**PI O-16:0_20:4**

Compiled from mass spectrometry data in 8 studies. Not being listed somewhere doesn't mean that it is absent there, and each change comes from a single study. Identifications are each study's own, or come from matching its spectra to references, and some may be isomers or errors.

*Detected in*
  basal ganglia (Mus musculus)  2 studies
  cerebellum (Mus musculus)  2 studies
  cerebral cortex (Mus musculus)  2 studies
  hippocampus (Mus musculus)  2 studies
  hypothalamus (Mus musculus)  2 studies
  medulla (Mus musculus)  2 studies
  midbrain (Mus musculus)  2 studies
  olfactory bulb (Mus musculus)  2 studies
  pons (Mus musculus)  2 studies
  thalamus (Mus musculus)  2 studies
  skeletal muscle (Danio rerio)  1 study
  HEK293 cells (Homo sapiens)  1 study
  A549 cells (Homo sapiens)  1 study
  A549 cells (Homo sapiens with Rickettsia parkeri)  1 study
  MIA PaCa-2 cells (Homo sapiens)  1 study
  kidney (Mus musculus)  1 study
  testis (Mus musculus)  1 study
  lung airways (Mus musculus)  1 study
  bone marrow-derived macrophages (Mus musculus)  1 study

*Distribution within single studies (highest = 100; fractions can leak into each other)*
  Mus musculus: medulla 100, cerebral cortex 94, basal ganglia 86, pons 83, down to cerebellum 41

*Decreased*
  LPS plus IFNγ vs untreated, in bone marrow-derived macrophages from mice: 4.5-fold (n=4)
  Fads2 knockout vs wild type, in kidney of 8-10 week old male C57BL/6J mice: 2.1-fold (n=3)
  Fads2 knockout vs wild type, in testis of 8-10 week old male C57BL/6J mice: 1.9-fold (n=3)

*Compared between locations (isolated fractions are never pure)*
  cerebellum vs cerebral cortex, both 16 weeks old, in Mus musculus: 4-fold lower (n=16)
  cerebellum vs cerebral cortex, in brain regions of 92-week-old wild-type C57BL/6N mice: 2.3-fold lower (n=16)